# Proteins in serum-free conditioned medium of chronic pancreatitis-activated pancreatic stellate cells from Nox1 wild-type mice

Pancreatic stellate cells were isolated from mice with experimentally induced chronic pancreatitis. The disease activates these cells into myofibroblast-like cells that lay down fibrotic tissue. The cells came from mice with an intact Nox1 gene and were cultured for 48 hours in serum-free medium, which was then collected for analysis of secreted proteins. Nox1 is an NADPH oxidase that generates reactive oxygen species, and the study asks which secreted proteins depend on it.

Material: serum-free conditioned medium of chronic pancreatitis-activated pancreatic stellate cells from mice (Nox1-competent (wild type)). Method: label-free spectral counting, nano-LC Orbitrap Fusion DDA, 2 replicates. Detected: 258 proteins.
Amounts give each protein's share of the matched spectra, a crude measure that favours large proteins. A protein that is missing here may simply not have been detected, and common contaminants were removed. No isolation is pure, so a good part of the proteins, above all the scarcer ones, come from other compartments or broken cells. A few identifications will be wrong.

| gene name | protein name | amount (%) | detected in | known location |
| --- | --- | --- | --- | --- |
| Fn1 | Fibronectin | 5 | 2/2 | secreted and extracellular space |
| Serpine1 | Plasminogen activator inhibitor 1 | 3.3 | 2/2 | secreted |
| Bgn | Biglycan | 2.7 | 2/2 | secreted and extracellular space |
| Actb | Actin, cytoplasmic 1 | 2.4 | 2/2 | cytoplasm and cytoskeleton |
| Sparc | SPARC | 2.3 | 2/2 | secreted and extracellular space |
| Col1a1 | Collagen alpha-1(I) chain | 2.2 | 2/2 | secreted and extracellular space |
| Actn1 | Alpha-actinin-1 | 1.9 | 2/2 | cytoplasm and cytoskeleton |
| Tagln | Transgelin | 1.8 | 2/2 | cytoplasm |
| Col1a2 | Collagen alpha-2(I) chain | 1.7 | 2/2 | secreted and extracellular space |
| Postn | Periostin | 1.7 | 2/2 | Golgi and secreted |
| Flnb | Filamin-B | 1.6 | 2/2 | cytoplasm and cell cortex |
| Serpinf1 | Pigment epithelium-derived factor | 1.5 | 2/2 | secreted and melanosome |
| Eef1a1 | Elongation factor 1-alpha 1 | 1.5 | 2/2 | cytoplasm and nucleus |
| Acta2 | Actin, aortic smooth muscle | 1.5 | 2/2 | cytoplasm and cytoskeleton |
| Eno1 | Alpha-enolase | 1.4 | 2/2 | cytoplasm and cell membrane |
| Mmp2 | 72 kDa type IV collagenase | 1.4 | 2/2 | secreted and extracellular space |
| Flna | Filamin-A | 1.3 | 2/2 | cytoplasm and cell cortex |
| Fbln2 | Fibulin-2 | 1.3 | 2/2 | secreted and extracellular space |
| Actn4 | Alpha-actinin-4 | 1.3 | 2/2 | nucleus and cytoplasm |
| Csf1 | Macrophage colony-stimulating factor 1 | 1.3 | 2/2 | cell membrane and secreted |
| Thbs2 | Thrombospondin-2 | 1.2 | 2/2 |  |
| Actbl2 | Beta-actin-like protein 2 | 1.2 | 2/2 | cytoplasm and cytoskeleton |
| Pkm | Pyruvate kinase PKM | 1.1 | 2/2 | cytoplasm and nucleus |
| Gapdh | Glyceraldehyde-3-phosphate dehydrogenase | 1.1 | 2/2 | cytoplasm and cytosol |
| Igfbp7 | Insulin-like growth factor-binding protein 7 | 1.1 | 2/2 | secreted |
| Thbs1 | Thrombospondin-1 | 1 | 2/2 | secreted and cell surface |
| Dcn | Decorin | 0.98 | 2/2 | secreted and extracellular space |
| Nid1 | Nidogen-1 | 0.96 | 2/2 | secreted and extracellular space |
| Col12a1 | Collagen alpha-1(XII) chain | 0.94 | 2/2 | secreted and extracellular space |
| Tuba1b | Tubulin alpha-1B chain | 0.93 | 2/2 | cytoplasm and cytoskeleton |
| Tuba1a | Tubulin alpha-1A chain | 0.93 | 2/2 | cytoplasm and cytoskeleton |
| Fbn1 | Fibrillin-1 | 0.89 | 2/2 | secreted and extracellular space |
| Tubb5 | Tubulin beta-5 chain | 0.86 | 2/2 | cytoplasm and cytoskeleton |
| Prdx1 | Peroxiredoxin-1 | 0.83 | 2/2 | cytoplasm |
| Ldha | L-lactate dehydrogenase A chain | 0.83 | 2/2 | cytoplasm |
| Timp1 | Metalloproteinase inhibitor 1 | 0.82 | 2/2 | secreted |
| Svep1 | Sushi, von Willebrand factor type A, EGF and pentraxin domain-containing protein 1 | 0.77 | 2/2 | secreted and nucleus |
| Tnc | Tenascin | 0.76 | 2/2 | secreted and extracellular space |
| Vcl | Vinculin | 0.75 | 2/2 | cell membrane and cell junction |
| Pfn1 | Profilin-1 | 0.73 | 2/2 | cytoplasm and cytoskeleton |
| Lgals1 | Galectin-1 | 0.72 | 2/2 | secreted and extracellular space |
| Tubb2a | Tubulin beta-2A chain | 0.72 | 2/2 | cytoplasm and cytoskeleton |
| Serping1 | Plasma protease C1 inhibitor | 0.71 | 2/2 | secreted |
| Msn | Moesin | 0.71 | 2/2 | cell membrane and cytoplasm |
| Hspa8 | Heat shock cognate 71 kDa protein | 0.7 | 2/2 | cytoplasm and melanosome |
| Myh9 | Myosin-9 | 0.7 | 2/2 | cytoplasm and cytoskeleton |
| Tubb4a | Tubulin beta-4A chain | 0.66 | 2/2 | cytoplasm and cytoskeleton |
| Psap | Prosaposin | 0.64 | 2/2 | secreted and lysosome |
| Fstl1 | Follistatin-related protein 1 | 0.6 | 2/2 | secreted |
| Eef2 | Elongation factor 2 | 0.59 | 2/2 | cytoplasm and nucleus |
| Igfbp2 | Insulin-like growth factor-binding protein 2 | 0.57 | 2/2 | secreted |
| P4hb | Protein disulfide-isomerase | 0.57 | 2/2 | endoplasmic reticulum and melanosome |
| Hspa5 | Endoplasmic reticulum chaperone BiP | 0.52 | 2/2 | endoplasmic reticulum and melanosome |
| Vim | Vimentin | 0.52 | 2/2 | cytoplasm and cytoskeleton |
| Eef1a2 | Elongation factor 1-alpha 2 | 0.52 | 2/2 | endoplasmic reticulum |
| Hspg2 | Basement membrane-specific heparan sulfate proteoglycan core protein | 0.51 | 2/2 | secreted and extracellular space |
| Sod3 | Extracellular superoxide dismutase [Cu-Zn] | 0.51 | 2/2 | secreted and extracellular space |
| Aldoa | Fructose-bisphosphate aldolase A | 0.5 | 2/2 | cytoplasm and myofibril |
| Ppia | Peptidyl-prolyl cis-trans isomerase A | 0.49 | 2/2 | cytoplasm and secreted |
| Anxa1 | Annexin A1 | 0.48 | 2/2 | nucleus and cytoplasm |
| Ctsl | Procathepsin L | 0.48 | 2/2 | lysosome and apical cell membrane |
| Vcp | Transitional endoplasmic reticulum ATPase | 0.45 | 2/2 | cytoplasm and cytosol |
| Tagln2 | Transgelin-2 | 0.45 | 2/2 |  |
| Lox | Protein-lysine 6-oxidase | 0.44 | 2/2 | secreted and extracellular space |
| Hsp90ab1 | Heat shock protein HSP 90-beta | 0.44 | 2/2 | cytoplasm and melanosome |
| Hsp90aa1 | Heat shock protein HSP 90-alpha | 0.43 | 2/2 | nucleus and cytoplasm |
| Prdx6 | Peroxiredoxin-6 | 0.43 | 2/2 | cytoplasm and lysosome |
| Ywhaz | 14-3-3 protein zeta/delta | 0.42 | 2/2 | cytoplasm and melanosome |
| Ctsb | Cathepsin B | 0.41 | 2/2 | lysosome and melanosome |
| Ywhag | 14-3-3 protein gamma | 0.41 | 2/2 | cytoplasm and cytosol |
| Fscn1 | Fascin | 0.41 | 2/2 | cytoplasm and cytosol |
| Ltbp2 | Latent-transforming growth factor beta-binding protein 2 | 0.4 | 2/2 | secreted and extracellular space |
| Ywhae | 14-3-3 protein epsilon | 0.4 | 2/2 | nucleus and cytoplasm |
| Loxl2 | Lysyl oxidase homolog 2 | 0.37 | 2/2 | secreted and extracellular space |
| Tgm2 | Protein-glutamine gamma-glutamyltransferase 2 | 0.36 | 2/2 | cytoplasm and cytosol |
| Dstn | Destrin | 0.35 | 2/2 |  |
| Nucb1 | Nucleobindin-1 | 0.35 | 2/2 | Golgi and cytoplasm |
| Loxl1 | Lysyl oxidase homolog 1 | 0.33 | 2/2 | secreted and extracellular space |
| Ywhaq | 14-3-3 protein theta | 0.33 | 2/2 | cytoplasm |
| Ywhab | 14-3-3 protein beta/alpha | 0.33 | 2/2 | cytoplasm and melanosome |
| Cltc | Clathrin heavy chain 1 | 0.33 | 2/2 | cytoplasmic vesicle membrane and membrane |
| Anxa2 | Annexin A2 | 0.32 | 2/2 | secreted and extracellular space |
| Ywhah | 14-3-3 protein eta | 0.32 | 2/2 | cytoplasm |
| Ctsd | Cathepsin D | 0.32 | 2/2 | lysosome and melanosome |
| Prelp | Prolargin | 0.32 | 2/2 | secreted and extracellular space |
| Esd | S-formylglutathione hydrolase | 0.31 | 2/2 | cytoplasm and cytoplasmic vesicle |
| Pdia3 | Protein disulfide-isomerase A3 | 0.31 | 2/2 | endoplasmic reticulum and melanosome |
| Wdr1 | WD repeat-containing protein 1 | 0.31 | 2/2 | cytoplasm and cytoskeleton |
| Tubb6 | Tubulin beta-6 chain | 0.28 | 2/2 | cytoplasm and cytoskeleton |
| Gdi2 | Rab GDP dissociation inhibitor beta | 0.27 | 2/2 | cytoplasm and membrane |
| Ecm1 | Extracellular matrix protein 1 | 0.25 | 2/2 | secreted and extracellular space |
| Aebp1 | Adipocyte enhancer-binding protein 1 | 0.25 | 2/2 | secreted and cytoplasm |
| Gpi | Glucose-6-phosphate isomerase | 0.24 | 2/2 | cytoplasm and secreted |
| Prdx2 | Peroxiredoxin-2 | 0.24 | 2/2 | cytoplasm |
| Serpine2 | Glia-derived nexin | 0.24 | 2/2 | secreted and extracellular space |
| Nme2 | Nucleoside diphosphate kinase B | 0.24 | 2/2 | cytoplasm and cell projection |
| Prdx5 | Peroxiredoxin-5, mitochondrial | 0.24 | 2/2 | mitochondrion and cytoplasm |
| Septin7 | Septin-7 | 0.24 | 2/2 | cytoplasm and chromosome |
| Calr | Calreticulin | 0.24 | 2/2 | endoplasmic reticulum and cytoplasm |
| Lgals3bp | Galectin-3-binding protein | 0.23 | 2/2 | secreted and extracellular space |
| Col5a1 | Collagen alpha-1(V) chain | 0.23 | 2/2 | secreted and extracellular space |
| Tpi1 | Triosephosphate isomerase | 0.23 | 2/2 | cytoplasm |
| Cap1 | Adenylyl cyclase-associated protein 1 | 0.23 | 2/2 | cell membrane |
| Ctsa | Lysosomal protective protein | 0.23 | 2/2 | lysosome |
| Txnrd1 | Thioredoxin reductase 1, cytoplasmic | 0.22 | 2/2 | cytoplasm |
| Ptx3 | Pentraxin-related protein PTX3 | 0.21 | 2/2 | secreted |
| Tpm1 | Tropomyosin alpha-1 chain | 0.21 | 2/2 | cytoplasm and cytoskeleton |
| Rnase4 | Ribonuclease 4 | 0.2 | 2/2 | secreted |
| Pgam1 | Phosphoglycerate mutase 1 | 0.2 | 2/2 |  |
| Npc2 | NPC intracellular cholesterol transporter 2 | 0.2 | 2/2 | secreted and endoplasmic reticulum |
| Cnn1 | Calponin-1 | 0.2 | 2/2 |  |
| Hsp90b1 | Endoplasmin | 0.19 | 2/2 | endoplasmic reticulum and sarcoplasmic reticulum lumen |
| Tpp1 | Tripeptidyl-peptidase 1 | 0.19 | 2/2 | lysosome and melanosome |
| Ccdc80 | Coiled-coil domain-containing protein 80 | 0.19 | 2/2 | secreted and extracellular space |
| Mmp3 | Stromelysin-1 | 0.19 | 2/2 | secreted and extracellular space |
| Lama4 | Laminin subunit alpha-4 | 0.19 | 2/2 | secreted and extracellular space |
| Pcolce | Procollagen C-endopeptidase enhancer 1 | 0.19 | 2/2 | secreted |
| Tkt | Transketolase | 0.18 | 2/2 |  |
| Cfl1 | Cofilin-1 | 0.18 | 2/2 | nucleus and cytoplasm |
| Eif4a1 | Eukaryotic initiation factor 4A-I | 0.18 | 2/2 | cytoplasm and perinuclear region |
| Ckb | Creatine kinase B-type | 0.18 | 2/2 | cytoplasm and cytosol |
| Timp2 | Metalloproteinase inhibitor 2 | 0.18 | 2/2 | secreted |
| Prdx4 | Peroxiredoxin-4 | 0.18 | 2/2 | cytoplasm and endoplasmic reticulum |
| Tpm4 | Tropomyosin alpha-4 chain | 0.17 | 2/2 | cytoplasm and cytoskeleton |
| Pnp | Purine nucleoside phosphorylase | 0.17 | 2/2 | cytoplasm |
| Myh11 | Myosin-11 | 0.17 | 2/2 | melanosome and cytoplasm |
| Grn | Progranulin | 0.17 | 2/2 | secreted and lysosome |
| Hspb1 | Heat shock protein beta-1 | 0.16 | 2/2 | cytoplasm and nucleus |
| S100a6 | Protein S100-A6 | 0.16 | 2/2 | nucleus and cytoplasm |
| Lamp2 | Lysosome-associated membrane glycoprotein 2 | 0.16 | 2/2 | lysosome and endosome membrane |
| Tpm3 | Tropomyosin alpha-3 chain | 0.16 | 2/2 | cytoplasm and cytoskeleton |
| Ranbp2 | E3 SUMO-protein ligase RanBP2 | 0.16 | 2/2 | nucleus and nuclear pore complex |
| C1s1 | Complement C1s-1 subcomponent | 0.15 | 2/2 | secreted and cell surface |
| Atp5f1b | ATP synthase F(1) complex catalytic subunit beta, mitochondrial | 0.15 | 2/2 | mitochondrion |
| Pgk1 | Phosphoglycerate kinase 1 | 0.14 | 2/2 | cytoplasm and cytosol |
| Igfbp6 | Insulin-like growth factor-binding protein 6 | 0.13 | 2/2 | secreted |
| Mdh2 | Malate dehydrogenase, mitochondrial | 0.13 | 2/2 | mitochondrion |
| Ccn2 | CCN family member 2 | 0.13 | 2/2 | secreted and extracellular space |
| Pdia6 | Protein disulfide-isomerase A6 | 0.12 | 2/2 | endoplasmic reticulum and cell membrane |
| Nid2 | Nidogen-2 | 0.12 | 2/2 | secreted and extracellular space |
| C3 | Complement C3 | 0.12 | 2/2 | secreted and cell surface |
| Cpe | Carboxypeptidase E | 0.11 | 2/2 | cytoplasmic vesicle and secretory vesicle |
| Tpm2 | Tropomyosin beta chain | 0.11 | 2/2 | cytoplasm and cytoskeleton |
| Pgd | 6-phosphogluconate dehydrogenase, decarboxylating | 0.11 | 2/2 | cytoplasm |
| Vat1 | Synaptic vesicle membrane protein VAT-1 homolog | 0.11 | 2/2 | cytoplasm and mitochondrion |
| Hspa4 | Heat shock 70 kDa protein 4 | 0.11 | 2/2 | cytoplasm |
| Efemp1 | EGF-containing fibulin-like extracellular matrix protein 1 | 0.1 | 2/2 | secreted and extracellular space |
| Arhgdia | Rho GDP-dissociation inhibitor 1 | 0.097 | 2/2 | cytoplasm |
| Cndp2 | Cytosolic non-specific dipeptidase | 0.097 | 2/2 | cytoplasm |
| Capn2 | Calpain-2 catalytic subunit | 0.097 | 2/2 | cytoplasm and cell membrane |
| Hnrnpab | Heterogeneous nuclear ribonucleoprotein A/B | 0.097 | 2/2 | nucleus and cytoplasm |
| Plec | Plectin | 0.097 | 2/2 | cytoplasm and cytoskeleton |
| Actr3 | Actin-related protein 3 | 0.097 | 2/2 | cytoplasm and cytoskeleton |
| Tcn2 | Transcobalamin-2 | 0.097 | 2/2 | secreted |
| Bmp1 | Bone morphogenetic protein 1 | 0.097 | 2/2 | Golgi and secreted |
| Inhba | Inhibin beta A chain | 0.097 | 2/2 | secreted |
| Htra1 | Serine protease HTRA1 | 0.097 | 2/2 | cell membrane and secreted |
| B4galt1 | Beta-1,4-galactosyltransferase 1 | 0.086 | 2/2 | Golgi and cell membrane |
| Myh14 | Myosin-14 | 0.086 | 2/2 |  |
| Col4a1 | Collagen alpha-1(IV) chain | 0.086 | 2/2 | secreted and extracellular space |
| Tln1 | Talin-1 | 0.086 | 2/2 | cell projection and ruffle membrane |
| Fbln1 | Fibulin-1 | 0.08 | 2/2 | secreted and extracellular space |
| Emilin1 | EMILIN-1 | 0.08 | 2/2 | secreted and extracellular space |
| Aldh1a2 | Retinal dehydrogenase 2 | 0.075 | 2/2 | cytoplasm |
| Gns | N-acetylglucosamine-6-sulfatase | 0.075 | 2/2 | lysosome |
| Qsox1 | Sulfhydryl oxidase 1 | 0.075 | 2/2 | Golgi and secreted |
| Itgb1 | Integrin beta-1 | 0.075 | 2/2 | cell membrane and cell projection |
| Serpinb6 | Serpin B6 | 0.075 | 2/2 | cytoplasm |
| Myl6 | Myosin light polypeptide 6 | 0.075 | 2/2 |  |
| Plau | Urokinase-type plasminogen activator | 0.075 | 2/2 | secreted |
| Calu | Calumenin | 0.07 | 2/2 | endoplasmic reticulum and Golgi |
| Plod1 | Procollagen-lysine,2-oxoglutarate 5-dioxygenase 1 | 0.069 | 2/2 | rough endoplasmic reticulum membrane |
| Hnrnpa2b1 | Heterogeneous nuclear ribonucleoproteins A2/B1 | 0.065 | 2/2 | nucleus and nucleoplasm |
| Serpinh1 | Serpin H1 | 0.065 | 2/2 | endoplasmic reticulum |
| Col4a2 | Collagen alpha-2(IV) chain | 0.065 | 2/2 | secreted and extracellular space |
| Eif5a | Eukaryotic translation initiation factor 5A-1 | 0.064 | 2/2 | cytoplasm and nucleus |
| Efemp2 | EGF-containing fibulin-like extracellular matrix protein 2 | 0.064 | 2/2 | secreted and extracellular space |
| S100a11 | Protein S100-A11 | 0.064 | 2/2 | cytoplasm and nucleus |
| Eef1g | Elongation factor 1-gamma | 0.064 | 2/2 |  |
| Angptl2 | Angiopoietin-related protein 2 | 0.06 | 2/2 | secreted |
| Lamc1 | Laminin subunit gamma-1 | 0.059 | 2/2 | secreted and extracellular space |
| Anxa6 | Annexin A6 | 0.054 | 2/2 | cytoplasm and melanosome |
| Cfl2 | Cofilin-2 | 0.054 | 2/2 | nucleus and cytoplasm |
| Iqgap1 | Ras GTPase-activating-like protein IQGAP1 | 0.054 | 2/2 | cell membrane and nucleus |
| Arpc2 | Actin-related protein 2/3 complex subunit 2 | 0.054 | 2/2 | cytoplasm and cytoskeleton |
| Rsu1 | Ras suppressor protein 1 | 0.054 | 2/2 |  |
| Got1 | Aspartate aminotransferase, cytoplasmic | 0.054 | 2/2 | cytoplasm |
| Col3a1 | Collagen alpha-1(III) chain | 0.054 | 2/2 | secreted and extracellular space |
| Sptan1 | Spectrin alpha chain, non-erythrocytic 1 | 0.054 | 2/2 | cytoplasm and cytoskeleton |
| Pdlim5 | PDZ and LIM domain protein 5 | 0.054 | 2/2 | postsynaptic density and presynapse |
| Des | Desmin | 0.054 | 2/2 | cytoplasm and myofibril |
| Plod3 | Multifunctional procollagen lysine hydroxylase and glycosyltransferase LH3 | 0.054 | 2/2 | rough endoplasmic reticulum and endoplasmic reticulum |
| Pls3 | Plastin-3 | 0.054 | 2/2 | cytoplasm |
| Cst3 | Cystatin-C | 0.054 | 2/2 | secreted |
| Tcp1 | T-complex protein 1 subunit alpha | 0.054 | 2/2 | cytoplasm and cytosol |
| Gstm1 | Glutathione S-transferase Mu 1 | 0.049 | 2/2 | cytoplasm |
| Abracl | Costars family protein ABRACL | 0.049 | 2/2 |  |
| Csrp1 | Cysteine and glycine-rich protein 1 | 0.049 | 2/2 | nucleus |
| Ugdh | UDP-glucose 6-dehydrogenase | 0.049 | 2/2 |  |
| Kpnb1 | Importin subunit beta-1 | 0.049 | 2/2 | cytoplasm and nucleus |
| Mrc2 | C-type mannose receptor 2 | 0.049 | 2/2 | membrane |
| Ubb | Polyubiquitin-B | 0.049 | 2/2 | cytoplasm and nucleus |
| H2ac12 | Histone H2A type 1-H | 0.048 | 2/2 | nucleus and chromosome |
| Cnn2 | Calponin-2 | 0.048 | 2/2 |  |
| Gsn | Gelsolin | 0.048 | 2/2 | cytoplasm and cytoskeleton |
| Lmna | Prelamin-A/C | 0.043 | 2/2 | nucleus and nucleoplasm |
| Pafah1b2 | Platelet-activating factor acetylhydrolase IB subunit alpha2 | 0.043 | 2/2 | cytoplasm |
| Plod2 | Procollagen-lysine,2-oxoglutarate 5-dioxygenase 2 | 0.038 | 2/2 | rough endoplasmic reticulum membrane |
| Lgmn | Legumain | 0.032 | 2/2 | lysosome |
| Plbd2 | Putative phospholipase B-like 2 | 0.032 | 2/2 | lysosome |
| H2bc7 | Histone H2B type 1-F/J/L | 0.032 | 2/2 | nucleus and chromosome |
| Hnrnpa1 | Heterogeneous nuclear ribonucleoprotein A1 | 0.032 | 2/2 | nucleus and cytoplasm |
| Pgls | 6-phosphogluconolactonase | 0.032 | 2/2 | cytoplasm |
| Capg | Macrophage-capping protein | 0.032 | 2/2 | nucleus and cytoplasm |
| Asah1 | Acid ceramidase | 0.032 | 2/2 | lysosome and secreted |
| Jup | Junction plakoglobin | 0.032 | 2/2 | cell junction and adherens junction |
| Ube2l3 | Ubiquitin-conjugating enzyme E2 L3 | 0.032 | 2/2 | nucleus and cytoplasm |
| Gdi1 | Rab GDP dissociation inhibitor alpha | 0.032 | 2/2 | cytoplasm and Golgi |
| Creg1 | Protein CREG1 | 0.032 | 2/2 | secreted |
| Cotl1 | Coactosin-like protein | 0.032 | 2/2 | cytoplasm and cytoskeleton |
| Fabp5 | Fatty acid-binding protein 5 | 0.032 | 2/2 | cytoplasm and nucleus |
| Srpx2 | Sushi repeat-containing protein SRPX2 | 0.032 | 2/2 | secreted and cytoplasm |
| Lpl | Lipoprotein lipase | 0.032 | 2/2 | cell membrane and secreted |
| Me1 | NADP-dependent malic enzyme | 0.032 | 2/2 | cytoplasm |
| Hnrnpk | Heterogeneous nuclear ribonucleoprotein K | 0.032 | 2/2 | cytoplasm and nucleus |
| Anxa3 | Annexin A3 | 0.032 | 2/2 |  |
| Gars1 | Glycine--tRNA ligase | 0.027 | 1/2 | cytoplasm and mitochondrion |
| Cct2 | T-complex protein 1 subunit beta | 0.027 | 1/2 | cytoplasm |
| Ncam1 | Neural cell adhesion molecule 1 | 0.027 | 2/2 | cell membrane |
| Ipo5 | Importin-5 | 0.027 | 2/2 | cytoplasm and nucleus |
| Slit3 | Slit homolog 3 protein | 0.027 | 2/2 | secreted |
| Nme1 | Nucleoside diphosphate kinase A | 0.027 | 2/2 | cytoplasm and nucleus |
| Pebp1 | Phosphatidylethanolamine-binding protein 1 | 0.027 | 2/2 | cytoplasm |
| App | Amyloid-beta precursor protein | 0.027 | 2/2 | cell membrane and membrane |
| Atp5f1a | ATP synthase F(1) complex subunit alpha, mitochondrial | 0.022 | 1/2 | mitochondrion and cell membrane |
| Rpsa | Small ribosomal subunit protein uS2 | 0.022 | 1/2 | cell membrane and cytoplasm |
| Uba1 | Ubiquitin-like modifier-activating enzyme 1 | 0.022 | 1/2 | cytoplasm and mitochondrion |
| Zyx | Zyxin | 0.022 | 1/2 | cytoplasm and cytoskeleton |
| Dpysl2 | Dihydropyrimidinase-related protein 2 | 0.022 | 1/2 | cytoplasm and cytosol |
| Cct5 | T-complex protein 1 subunit epsilon | 0.022 | 1/2 | cytoplasm and cytoskeleton |
| Rps4x | Small ribosomal subunit protein eS4 | 0.022 | 1/2 | cytoplasm and nucleus |
| Vps35 | Vacuolar protein sorting-associated protein 35 | 0.021 | 2/2 | cytoplasm and membrane |
| Prcp | Lysosomal Pro-X carboxypeptidase | 0.021 | 2/2 | lysosome |
| Sptbn1 | Spectrin beta chain, non-erythrocytic 1 | 0.021 | 2/2 | cytoplasm and cytoskeleton |
| Lrp1 | Prolow-density lipoprotein receptor-related protein 1 | 0.021 | 2/2 | cell membrane and membrane |
| Anxa5 | Annexin A5 | 0.021 | 2/2 |  |
| Sdf4 | 45 kDa calcium-binding protein | 0.021 | 2/2 | Golgi |
| Eef1b | Elongation factor 1-beta | 0.021 | 2/2 |  |
| Psma7 | Proteasome subunit alpha type-7 | 0.016 | 1/2 | cytoplasm and nucleus |
| Rack1 | Small ribosomal subunit protein RACK1 | 0.016 | 1/2 | cell membrane and cytoplasm |
| Rpap1 | RNA polymerase II-associated protein 1 | 0.016 | 1/2 | nucleus |
| Cct3 | T-complex protein 1 subunit gamma | 0.016 | 2/2 | cytoplasm |
| Copg1 | Coatomer subunit gamma-1 | 0.016 | 2/2 | cytoplasm and cytosol |
| Fstl3 | Follistatin-related protein 3 | 0.016 | 2/2 | secreted and nucleus |
| Atp6v1b2 | V-type proton ATPase subunit B, brain isoform | 0.016 | 2/2 | apical cell membrane and melanosome |
| Rplp1 | Large ribosomal subunit protein P1 | 0.016 | 2/2 |  |
| Niban2 | Protein Niban 2 | 0.016 | 2/2 | cytoplasm and cytosol |
| Fsip2 | Fibrous sheath-interacting protein 2 | 0.016 | 2/2 |  |

Extracellular matrix and matricellular proteins lead the list: fibronectin, PAI-1, biglycan, SPARC, type I collagen, periostin and MMP-2. Smooth muscle actin and transgelin sit alongside them, consistent with myofibroblast-like activation. Cytoskeletal and glycolytic proteins such as actins, tubulins, enolase and GAPDH are also abundant; these most likely come from cells that leaked or died during culture rather than from active secretion. Values are each protein's share of all spectral counts in the sample, not absolute amounts.